PF3D7_0526500 (Suppressor of forked domain-containing protein), Plasmodium falciparum

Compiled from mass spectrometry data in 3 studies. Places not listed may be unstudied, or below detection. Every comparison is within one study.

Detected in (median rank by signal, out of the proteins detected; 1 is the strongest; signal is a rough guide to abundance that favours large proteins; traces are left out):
• gametocytes: no. 1100 of 4300 (1 study)
• asexual blood stage (Plasmodium falciparum with Homo sapiens): no. 1900 of 5900 (1 study)
• cultured cells: no. 1600 of 3800 (2 studies, 1300 to 1900)